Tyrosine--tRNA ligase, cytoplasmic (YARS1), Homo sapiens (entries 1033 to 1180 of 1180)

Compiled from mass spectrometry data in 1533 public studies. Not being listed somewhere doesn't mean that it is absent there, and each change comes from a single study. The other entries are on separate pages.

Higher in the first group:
MFN2 knockout vs wild type [human HEK293 cells]: 1.5x (n=5)
doxycycline-induced SPG7 E409Q vs uninduced (DMSO) [human HEK cells with inducible His-tagged SPG7]: 1.7x (n=5)
DMAC1 knockout vs wild type [human HEK293T cells]: 1.7x (n=3)
NDUFA8 knockout vs wild type [human HEK293T cells]: 1.5x (n=3)
NDUFAF4 knockout vs wild type [human HEK293T cells]: 1.5x (n=3)
ATP5PD knockout vs wild type [human HEK293T cells]: 1.7x (n=3)
15 µM BI8626 (24 h) vs DMSO vehicle [human HEK293T cells]: 1.6x (n=4)
day 11 vs day 7 of culture [human hematopoietic stem cells cultured ex vivo]: 1.8x (n=4)
HNF4A DNA-binding domain deletion vs wild type, at day 9 [hepatic progenitor cells (day 9 of differentiation) derived from human embryonic stem cells]: 1.6x (n=4)
HNF4A DNA-binding domain deletion vs wild type, at day 16 [immature hepatocytes (day 16 of differentiation) derived from human embryonic stem cells]: 1.5x (n=4)
PHD2 and GSTP1 double knockout vs control [human HT29 colorectal cancer cells]: 1.6x (n=3)
25 µM mitragynine (24 h) vs DMSO vehicle [human HT-29 colorectal adenocarcinoma cells]: 1.6x (n=5)
dengue virus 2 infection vs mock, in empty-vector control cells [human Huh7.5 hepatoma cells transduced with lentivirus]: 2.4x (n=5)
serum starvation (0.01% FBS, 1 day) vs complete medium [proliferative early-passage human IMR90 lung fibroblasts]: 1.8x (n=3)
day 14 of neuronal induction vs undifferentiated iPSCs [human iPSC-derived cells carrying doxycycline-inducible NGN2, cultured feeder-free]: 1.5x (n=3)
aneurysm tissue without thrombus vs control aorta [infrarenal abdominal aorta tissue from human adults]: 1.8x (n=5)
day 60 vs day 5 of maturation, cTnC D65A mutant [human iPSC-derived cardiomyocytes]: 1.6x (n=3)
day 28 of neuronal differentiation vs undifferentiated iPSCs [human KOLF2.1J iPSCs differentiated into neurons in culture]: 1.6x (n=5)
ATP6V1E1 knockdown vs non-targeting control [lysosomes isolated by Lyso-IP from human K562 CRISPRi cells (total lysosomal extract)]: 1.6x (n=3)
chromophobe renal cell carcinoma tumour vs adjacent healthy kidney tissue [adjacent non-tumour kidney tissue from patients with chromophobe renal cell carcinoma]: 2.2x (n=10)
differentiation day 4 (96 h) vs proliferating myoblasts (day -1) [immortalized human KM155C25 skeletal muscle satellite cells]: 1.3x (n=3)
TGF-β1 vs untreated [human LX-2 hepatic stellate cell line lysates]: 1.5x (n=6)
M2 macrophages vs monocytes [monocyte-derived myeloid cells from healthy human blood donors vs monocytes from healthy human blood donors]: 1.6x (n=3)
TR-57 (150 nM, 48 h) vs DMSO vehicle [human MDA-MB-231 triple-negative breast cancer cells]: 1.5x (n=11)
IFN-γ (48 h) vs no IFN-γ, both with PTP4A1 siRNA [human NCI-H1944 lung adenocarcinoma cells]: 1.3x (n=3)
radioresistant OE33R vs parental radiosensitive OE33P [human OE33 oesophageal adenocarcinoma cells]: 1.6x (n=4)
compound T (48 h) vs DMSO [human PC3 cells]: 1.5x (n=3)
PRDX6 knockout vs wild type [human SNU475 hepatocarcinoma cells]: 2.1x (n=4)
leiomyosarcoma vs undifferentiated pleomorphic sarcoma [formalin-fixed paraffin-embedded soft tissue sarcoma tumours from patients]: 2.1x (n=10)
periprosthetic joint infection vs non-infectious arthroplasty failure [sonicate fluid from arthroplasty components removed at revision surgery from people]: 2.2x (n=24)
SW620 vs SW480 cells [human SW620 colorectal adenocarcinoma cells vs human SW480 colorectal adenocarcinoma cells]: 1.8x (n=3)
U266 EVs vs MM.1s EVs [extracellular vesicles from human U266 multiple myeloma cells vs extracellular vesicles from human MM.1s multiple myeloma cells]: 3.7x (n=3)
CPSF6 knockdown vs non-silencing control, both at 37 °C [human U-2 OS osteosarcoma cells]: 1.8x (n=4)
CPSF6 knockdown vs non-silencing control, both at 39 °C [human U-2 OS osteosarcoma cells]: 1.8x (n=4)
1 mM glyoxal (48 h) vs untreated [primary human umbilical vein endothelial cells (HUVEC)]: 1.7x (n=4)
1 mM glyoxal (48 h) vs untreated [primary human umbilical vein endothelial cells (HUVEC) cultured in vitro]: 1.6x (n=4)

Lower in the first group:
osteogenic induction for 14 days vs growth medium (day 0), mock control cells [human ASC/TERT1 adipose-derived mesenchymal stem cells carrying an empty vector]: 1.5x (n=3)
adipogenic differentiation (14 days) vs undifferentiated [human bone marrow-derived mesenchymal stromal cells expanded in culture]: 2.8x (n=5)
development group (neonates and infants) vs children and adults [brain microvessels isolated from post-mortem human cortex]: 2.7x (n=10)
cortical organoids (BrainPhys medium) vs undifferentiated iPSCs [10-week cortical organoids differentiated from human induced pluripotent stem cells vs human induced pluripotent stem cells (UCLiOO017-A-1 line)]: 1.9x (n=3)
FBL knockdown vs scrambled control, 96 h [cultured human cells]: 1.3x (n=3)
STM METTL3 inhibitor vs DMSO [cultured human cells]: 1.5x (n=4)
conversion into adipocyte-like cells vs non-converted fibroblasts [normal human dermal fibroblasts cultured in vitro]: 2.4x (n=6)
14 days of differentiation (PBS) vs undifferentiated [human neural stem cells differentiated in culture for 14 days vs human neural stem cells in culture]: 1.6x (n=3)
60 days of differentiation vs undifferentiated stem cells [human neocortex-derived neuroepithelial stem cell cultures]: 1.9x (n=3)
90 days of differentiation vs undifferentiated stem cells [human neocortex-derived neuroepithelial stem cell cultures]: 1.6x (n=3)
120 days of differentiation vs undifferentiated stem cells [human neocortex-derived neuroepithelial stem cell cultures]: 1.8x (n=2)
embryoid bodies vs iPSCs [embryoid bodies differentiated from human hi12 iPSCs vs human hi12 induced pluripotent stem cells]: 1.4x (n=3)
embryoid body differentiation vs undifferentiated stem cells [embryoid bodies differentiated from human H9 embryonic stem cells vs human H9 embryonic stem cells]: 1.5x (n=3)
embryoid body differentiation vs undifferentiated stem cells [embryoid bodies differentiated from human HS980 embryonic stem cells vs human HS980 embryonic stem cells]: 1.4x (n=3)
Barrett's esophagus vs normal esophagus [esophageal biopsies from humans]: 3.1x (n=5)
neoplastic parenchyma vs histologically healthy acinar parenchyma [microdissected parenchymal regions of pancreas from pancreatic ductal adenocarcinoma patients]: 2.1x (n=9)
conditioned medium from UVA-irradiated NHEK vs from non-irradiated NHEK [human HaCaT keratinocyte cell line]: 1.7x (n=7)
CSC-enriched spheroids in serum-free 3D culture vs adherent parental cells in serum-containing medium [human HCT116 colorectal cancer cells]: 2.1x (n=3)
ATPAF1, ATPAF2 and FMC1 triple knockout vs wild type [mitoplasts from human HEK293 cells]: 1.6x (n=2)
chronic heat stress 39 °C for 4 days vs 37 °C, wild type [human HEK293T cells]: 2.6x (n=3)
chronic heat stress 39 °C for 4 days vs 37 °C, Hsp90α knockout [human HEK293T cells]: 1.6x (n=3)
cPDS vs untreated [human HEK293T cells]: 1.6x (n=5)
day 12 of hepatogenic differentiation vs day 0 undifferentiated [human induced pluripotent stem cells undergoing hepatogenic differentiation]: 2.1x (n=4)
day 12 of HC3X differentiation vs day 0 undifferentiated [human induced pluripotent stem cells undergoing hepatogenic differentiation]: 2.1x (n=4)
day 20 of HC3X differentiation vs day 0 undifferentiated [human induced pluripotent stem cells undergoing hepatogenic differentiation]: 3.3x (n=4)
HCMV infection (72 h) vs mock, in wild-type cells [human HFF-1 foreskin fibroblasts]: 1.7x (n=4)
induced hepatocytes vs iPSCs, both control [induced hepatocytes differentiated from human iPSCs in culture vs human induced pluripotent stem cells]: 1.8x (n=5)
Ngn2-induced neurons (18 days) vs hiPSCs [human hiPSC-derived Ngn2-induced neurons vs human hiPSCs]: 2.1x (n=2)
day 6 vs day 0 of neuronal differentiation [H9 human embryonic stem cells differentiating into induced neurons by NGN2 induction]: 1.4x (n=2)
day 8 vs day 0 of neuronal differentiation [H9 human embryonic stem cells differentiating into induced neurons by NGN2 induction]: 1.3x (n=2)
9 days of differentiation vs undifferentiated iPSCs [human iPSC-derived NGN2-induced glial-free excitatory neurons (igNeurons) differentiated from iPSCs]: 1.6x (n=3)
day 40 neurons vs undifferentiated iPSCs [human iPSC-derived NGN2-induced glial-free excitatory neurons (igNeurons) differentiated from iPSCs]: 1.5x (n=3)
day 3 of neuronal differentiation vs undifferentiated iPSCs [human KOLF2.1J iPSCs differentiated into neurons in culture]: 1.8x (n=5)
day 7 of differentiation vs day 0 iPSCs [human Ff-I01 iPSCs differentiated into hepatocyte-like cells in 2D culture]: 1.9x (n=3)
day 9 of differentiation vs day 0 iPSCs [human Ff-I01 iPSCs differentiated into hepatocyte-like cells in 2D culture]: 2.6x (n=3)
day 11 of differentiation vs day 0 iPSCs [human Ff-I01 iPSCs differentiated into hepatocyte-like cells in 2D culture]: 3.7x (n=3)
day 13 of differentiation vs day 0 iPSCs [human Ff-I01 iPSCs differentiated into hepatocyte-like cells in 2D culture]: 4.8x (n=3); this study has 2 more such comparisons
imatinib-resistant ImR vs parental K562, both drug-free [human K562 chronic myeloid leukemia cells and their imatinib-resistant derivative ImR]: 1.6x (n=4)
TGF-β1 (10 days) vs untreated [human MCF10A cells]: 1.3x (n=2)
co-culture with neural progenitor cells vs spheroids alone [human MCF-7 breast cancer cells FACS-sorted from 3D spheroids]: 1.4x (n=4)
formalin-fixed paraffin-embedded vs fresh frozen preservation [WHO grade I meningioma tumour tissue from patients]: 1.6x (n=8)
neural progenitor cells vs pluripotent stem cells [neural progenitor cells differentiated from human induced pluripotent stem cells vs human induced pluripotent stem cells]: 1.7x (n=6)
day 21 neural stem cells vs day 0 iPSCs [3D neural stem cell spheroids derived from human SBAD2 iPSCs by neural induction vs human SBAD2 induced pluripotent stem cells]: 1.8x (n=5)
acinar cell carcinoma vs normal [formalin-fixed paraffin-embedded pancreas tissue from people]: 5.7x (n=9)
pancreatoblastoma vs normal [formalin-fixed paraffin-embedded pancreas tissue from people]: 5.9x (n=9)
pancreatic ductal adenocarcinoma vs normal [formalin-fixed paraffin-embedded pancreas tissue from people]: 4x (n=9)
5 uM brequinar (24 h) vs DMSO [human PaTu-8902 pancreatic cancer cells]: 1.4x (n=3)
500 nM brequinar (7 days) vs DMSO [human PaTu-8902 pancreatic cancer cells]: 2.4x (n=3)
5 uM brequinar (7 days) vs DMSO [human PaTu-8902 pancreatic cancer cells]: 2x (n=3)
500 nM brequinar (24 h) vs DMSO [human PaTu-8988T pancreatic cancer cells]: 1.4x (n=3)
5 uM brequinar (24 h) vs DMSO [human PaTu-8988T pancreatic cancer cells]: 1.5x (n=3)
PC3 prostate cancer cells vs benign RWPE-1 cells, both in MEM [human PC3 prostate cancer cells vs human RWPE-1 benign prostate epithelial cells]: 1.7x (n=3)
differentiated vs undifferentiated, wild type [human SH-SY5Y neuroblastoma cells]: 1.9x (n=3)
retinoic acid in 10% FBS for 6 days vs undifferentiated [human SH-SY5Y neuroblastoma cells]: 2.1x (n=3)
retinoic acid then retinoic acid plus TPA in 10% FBS for 6 days vs undifferentiated [human SH-SY5Y neuroblastoma cells]: 1.5x (n=3)
retinoic acid in 3% FBS for 6 days vs undifferentiated [human SH-SY5Y neuroblastoma cells]: 1.8x (n=3)
retinoic acid then retinoic acid plus TPA in 3% FBS for 6 days vs undifferentiated [human SH-SY5Y neuroblastoma cells]: 1.7x (n=3)
3D culture vs 2D culture [human SK-HEP-1 hepatocellular carcinoma cells]: 1.5x (n=4)
FB23-2 (8 µM, 24 h) vs DMSO [patient-derived SU-DIPGXIII diffuse midline glioma cells]: 2.2x (n=3)
PMA-differentiated M0 macrophages vs undifferentiated THP-1 monocytes [PMA-differentiated human THP-1 macrophages vs human THP-1 cells]: 1.9x (n=3)
2% DMSO vs N2B27 medium without DMSO [human naive pluripotent stem cells differentiated in 2D culture toward trophectoderm]: 1.5x

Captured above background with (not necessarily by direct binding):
FLAG-AK2 pull-down vs empty vector pull-down, both SDA crosslinked in cells [anti-FLAG pull-downs from human 293 cells transfected with FLAG-AK2 vs anti-FLAG pull-downs from human 293 cells transfected with empty vector]: 3x (n=3)
RP11-433J24.5 microprotein pull-down vs FLAG control [anti-FLAG pull-downs from human cells expressing FLAG-tagged constructs]: 2.6x (n=3)
APEX-KCNK3 pull-down vs YFP or empty-vector control [streptavidin pull-downs of biotinylated proteins from human cells expressing APEX constructs]: 4.9x (n=3)
NDUFA9 pull-down vs mitochondrial-targeted control, empty vector, DMSO [streptavidin pull-downs of mitochondrial fractions from human cultured cells expressing TurboID (BF) fusions]: 2x (n=3)
RNA1.2 sense probe vs antisense probe [lncRNA RAP-MS pull-downs from human foreskin fibroblasts lytically infected with HCMV Toledo]: quantified only in RNA1.2 sense (n=2)
HUWE1 pull-down vs IgG control, parental cells [immunoprecipitates from parental human HCT116 cells]: quantified only in Parental HUWE1 IP (n=3)
HUWE1 pull-down vs IgG control, HUWE1-WT cells [immunoprecipitates from human HCT116 cells with the wild-type HUWE1 cysteine re-introduced at the endogenous locus]: quantified only in WT HUWE1 IP (n=3)
10 µM P4:30 probe vs DMSO without probe [streptavidin pull-downs of probe-labeled proteins from HEK293 cell lysate]: 2.5x (n=4, technical repeats)
K57A-Rlig1 pull-down vs bead control, unstressed cells [pull-downs with recombinant K57A-Rlig1 from lysates of human HEK293 Rlig1-knockout cells vs pull-downs with beads alone from lysates of human HEK293 Rlig1-knockout cells]: 7.6x (n=3)
anti-FLAG pull-down of 3xFLAG-RIPK2 vs IgG control pull-down [immunoprecipitates from RIPK2-knockout human HEK293T cells transfected with RIPK2 constructs]: 7.9x (n=4)
anti-FLAG pull-down of cytoplasmic (NES) 3xFLAG-RIPK2 vs IgG control pull-down [immunoprecipitates from RIPK2-knockout human HEK293T cells transfected with RIPK2 constructs]: 7.4x (n=4)
FLAG-YARS1 pull-down vs FLAG tag alone [anti-FLAG pull-downs from human HEK293T cells transfected with FLAG-tagged YARS1 vs anti-FLAG pull-downs from human HEK293T cells transfected with FLAG tag only]: quantified only in FLAG-YARS1 (n=3)
BirA-TRIM2 wild type vs BirA alone, both with proteasome inhibitor [streptavidin pull-downs of biotinylated AviTag-ubiquitin from human HEK293T cells co-expressing HA-BirA fusions]: 2.2x (n=4)
BirA-TRIM2 wild type vs BirA alone, no proteasome inhibitor [streptavidin pull-downs of biotinylated AviTag-ubiquitin from human HEK293T cells co-expressing HA-BirA fusions]: 2.1x (n=2)
AIFM1-HA pull-down vs mock [anti-HA pull-downs from human HEK293T AIFM1 knockout cells]: quantified only in AIFM1-HA (n=4)
FICD-FLAG pull-down vs untagged FICD control [anti-FLAG pull-downs from human HEK293T cells co-expressing FICD and PLD3]: 2x (n=3)
biotin-labelled surface pull-down vs no-biotin control [surface-biotinylated proteins from human NCH82 glioblastoma cells]: quantified only in NCH82 biotin (n=3)
probe 2 vs Navtemadlin alone without probe [streptavidin-enriched proteins from human SJSA-1 cells photo-crosslinked with clickable probes]: quantified only in Probe 2 (n=4)
biotin-labelled surface pull-down vs no-biotin control [surface-biotinylated proteins from human U-87 MG glioblastoma cells]: quantified only in U87 biotin (n=3)

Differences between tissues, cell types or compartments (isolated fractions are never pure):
primary adipocytes vs stromal vascular fraction [Homo sapiens]: 1.6x lower (n=7)
heparin cation exchange peak vs protein extract [guanidine-HCl extracts of thoracic aortic aneurysm tissue from patients]: 7.2x higher (n=4)
nucleus vs cytosol, resting cells [Homo sapiens CD4+ T cells]: 4.3x lower (n=3)
membrane/organelle fraction vs cytosol, resting cells [Homo sapiens CD4+ T cells]: 3x lower (n=3)
CD8+ T cells vs B cells [Homo sapiens]: 1.8x higher (n=4)
isolated cerebral vessels vs bulk cortical tissue [cortical brain tissue of healthy adult humans]: 4x lower (n=4)
nucleus vs cytoplasm in mock-infected cells [Homo sapiens cultured cells]: 7.7x lower (n=4)
cultured fibroblasts vs cultured keratinocytes [Homo sapiens]: 2.6x lower (n=5)
exomeres vs extracellular vesicle pellet, 3D culture [conditioned medium of human DiFi colorectal cancer cells]: 3.5x higher (n=3)
fibroblasts vs embryonic stem cells [Homo sapiens]: 2.5x lower (n=3)
fibroblastic foci vs IPF alveoli [laser-capture microdissected formalin-fixed lung tissue from humans]: 2.5x higher (n=12)
nuclear vs cytoplasmic fraction, mock-infected [Homo sapiens foreskin fibroblasts]: 8.5x lower (n=3)
nuclear fraction vs cytoplasmic fraction [Homo sapiens HEK293F cells]: 8.5x lower (n=4)
microsomes vs cell lysate [human HEK293T cells expressing cleavable epitope-tagged REEP5]: 1.4x lower (n=3)
hepatic stellate cells vs hepatocytes [Homo sapiens]: 4.4x higher (n=3)
HepG2 cells vs PH5CH hepatocytes [Homo sapiens]: 2x higher (n=3)
HLE cells vs PH5CH hepatocytes [Homo sapiens]: 2.5x higher (n=3)
Huh-7 Lunet hepatoma cells vs HEK293 cells [Homo sapiens]: 2.6x lower (n=4)
HUVECs vs iPSCs [Homo sapiens]: 1.6x lower (n=3)
liver sinusoidal endothelial cells vs hepatocytes [Homo sapiens]: 4.1x higher (n=3)
nucleus vs whole cell input [human neural stem cells]: 2.8x lower (n=4)
nucleus vs cytosol [human neural stem cells]: 3.5x lower (n=4)
islets vs exocrine tissue, non-pregnant [Homo sapiens]: 2.9x lower (n=6)
PC3 vs 22RV1 cells, both vehicle controls in full medium [Homo sapiens]: 1.7x higher (n=2)
small extracellular vesicles vs cell lysate [human SW480 colorectal cancer cells]: 2.1x lower (n=3)
large extracellular vesicles vs cell lysate [human SW480 colorectal cancer cells]: 1.8x lower (n=3)
small extracellular vesicles vs cell lysate [human SW620 colorectal cancer cells]: 2.8x lower (n=3)
large extracellular vesicles vs cell lysate [human SW620 colorectal cancer cells]: 1.6x lower (n=3)
fibroblast-like synoviocytes vs mesenchymal stromal cells [Homo sapiens]: 2.8x lower (n=5)
extruded nanovesicles vs whole cell lysate [Homo sapiens trophectoderm stem cells]: 2.7x lower (n=5)
whole adipose tissue vs stromal vascular fraction [Homo sapiens]: 1.5x lower (n=7)

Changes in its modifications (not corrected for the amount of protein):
K380 acetylation (P54577): HDAC3 knockout with catalytically inactive HDAC3 vs wild type [human HAP1 cells]: 1.4x lower (n=3)